## Pseudomonas aeruginosa rsmG (Ribosomal RNA small subunit methyltransferase G) [Q9HT10]

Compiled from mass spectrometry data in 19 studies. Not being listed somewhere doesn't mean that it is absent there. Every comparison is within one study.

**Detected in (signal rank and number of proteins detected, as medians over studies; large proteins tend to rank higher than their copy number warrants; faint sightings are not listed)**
- cultured cells (Pseudomonas aeruginosa with Pseudomonas phage phiKZ) | rank 960 of 3000 (2 studies, 780 to 1100)
- cultured cells | rank 1000 of 2800 (15 studies, middle half 730 to 1400)
- intracellular in epithelial cells (Pseudomonas aeruginosa with Homo sapiens) | rank 1700 of 4200 (1 study)
- cultured cells (Pseudomonas aeruginosa with Pseudomonas phage WCHPA-P1) | rank 1900 of 3400 (1 study)

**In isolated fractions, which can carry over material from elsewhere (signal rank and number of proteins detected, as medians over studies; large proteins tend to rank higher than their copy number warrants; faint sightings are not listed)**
- cultured cells, soluble fraction | rank 490 of 2200 (1 study)

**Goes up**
- hydrogen peroxide (2 h) vs untreated 2 h control, in Pseudomonas aeruginosa clinical isolate LESB58 grown in cation-adjusted Mueller-Hinton broth: 1.9× (n=4)

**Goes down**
- 10 µM calprotectin vs untreated, in Pseudomonas aeruginosa PA14 cells grown in metal-replete chemically defined medium: 1.7× (n=5)
- carbenicillin (4 h) vs untreated 4 h control, in Pseudomonas aeruginosa clinical isolate LESB58 grown in cation-adjusted Mueller-Hinton broth: 5.7× (n=4)